Title: Slc49a4 Solute carrier family 49 member 4 in Mus musculus

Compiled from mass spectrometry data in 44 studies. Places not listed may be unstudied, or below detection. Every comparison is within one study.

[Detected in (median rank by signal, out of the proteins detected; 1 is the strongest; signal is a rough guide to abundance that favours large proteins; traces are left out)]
  splenic red pulp macrophages | no. 1700 of 6400 (1 study)
  primary neurons | no. 2800 of 9200 (1 study)
  C2C12 cells | no. 2600 of 7200 (1 study)
  podocytes | no. 2600 of 7400 (1 study)
  cortex | no. 2500 of 6700 (1 study)
  peritoneal macrophages | no. 2600 of 6800 (1 study)
  cortical neurons | no. 2500 of 6500 (2 studies, 1900 to 3200)
  nucleus pulposus | no. 2400 of 4300 (1 study)
  colon epithelium (Mus musculus with Citrobacter rodentium) | no. 3400 of 6300 (1 study)
  pancreatic islets | no. 4300 of 8500 (2 studies, 3000 to 5500)
  liver | no. 4000 of 7400 (5 studies, 3100 to 4900)
  bone marrow-derived macrophages | no. 4000 of 6300 (3 studies, 3800 to 4500)
  gonadal white adipocytes | no. 4600 of 7600 (1 study)
  kidney tubules | no. 4400 of 6600 (1 study)
  embryonic fibroblasts | no. 4700 of 7300 (2 studies, 4000 to 5300)
  microglia | no. 5200 of 8300 (2 studies, 4800 to 5500)
  brain | no. 4900 of 7500 (3 studies, 3700 to 5400)
  colon | no. 5600 of 9400 (2 studies, 5400 to 5800)
  dorsal root ganglion | no. 5500 of 8800 (2 studies, 4700 to 6300)
  spinal cord macrophages | no. 5400 of 8400 (1 study)
  lung | no. 6100 of 9700 (1 study)
  subcutaneous adipose tissue | no. 5800 of 8700 (1 study)
  visceral adipose tissue | no. 6000 of 8700 (1 study)

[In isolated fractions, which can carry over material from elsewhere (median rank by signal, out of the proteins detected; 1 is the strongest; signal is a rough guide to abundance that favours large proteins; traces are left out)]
  brain and spinal cord, myelin | no. 950 of 4400 (1 study)
  bone marrow, membranes | no. 2200 of 8900 (1 study)

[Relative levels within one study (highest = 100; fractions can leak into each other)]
  fractions of 4T1 cells: 2800 g pellet 100, small extracellular vesicles 98, motile vesicles 95, large extracellular vesicles 35, down to blebbisomes 26

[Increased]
  LPS plus dexamethasone vs LPS alone (24 h) [bone marrow-derived macrophages differentiated in vitro with M-CSF from C57BL/6J mice]: 1.6x (n=4)
  wild-type C. rodentium-attached cells (6 dpi) vs uninfected [EpCAM+ colonic epithelial cells sorted from distal colon of C57BL/6 mice]: 2.4x (n=3)
  CRM12 C. rodentium-attached cells (6 dpi) vs uninfected [EpCAM+ colonic epithelial cells sorted from distal colon of C57BL/6 mice]: 2.3x (n=3)
  wild-type Citrobacter rodentium infection vs uninfected [intestinal epithelial cells isolated from the colon of mice]: 1.8x (n=2)
  Slc6a6 (TauT) knockout vs wild type [Lin-negative leukemia stem cells sorted from spleens of leukemic mice]: 3.2x (n=5)
  bleomycin-induced fibrosis at day 28 vs healthy day 0 [lung tissue of mice]: 1.9x (n=4)

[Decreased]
  methyl beta-cyclodextrin (24 h) vs vehicle [membrane fraction of bone marrow cells from INR leukemic mice cultured ex vivo]: 1.6x (n=3)
  CD3/CD28 stimulation for 48 h vs not stimulated, Foxk1 knockout [CD8+ T cells from wild-type mice]: quantified only in KO unstimulated (n=4)
  low arginine vs normal arginine medium, both with DMSO [mouse MBEC4 brain microvascular endothelial cells]: 1.7x (n=3)
  low arginine vs normal arginine medium, both with GCN2iB [mouse MBEC4 brain microvascular endothelial cells]: 1.9x (n=3)

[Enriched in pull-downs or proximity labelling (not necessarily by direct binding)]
  LysoTag lysosome IP vs mock IP, wild-type VPS35 [anti-HA pull-downs from immortalized mouse embryonic fibroblasts]: 30x (n=6)
  LysoTag lysosome IP vs mock IP, VPS35 D620N [anti-HA pull-downs from immortalized mouse embryonic fibroblasts]: 77x (n=6)
  LysoTag lysosome IP vs mock IP [anti-HA pull-downs from homozygous VPS35 D620N knock-in mouse embryonic fibroblasts]: 20x (n=6)
  TMEM192-3xHA Lyso-IP vs TMEM192-2xFlag control IP [lysosomal immunoprecipitates from doxycycline-inducible Cas9 mouse embryonic fibroblasts expressing TMEM192 tags]: 2.8x (n=4)

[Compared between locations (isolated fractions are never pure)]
  MoVes vs large EVs [extracellular vesicles from mouse 4T1 breast cancer cells]: 1.9x higher (n=3)
  pDC vs cDC1 [Mus musculus]: quantified only in pDC (n=4)
  pDC vs cDC2 [Mus musculus]: 9.5x higher (n=4)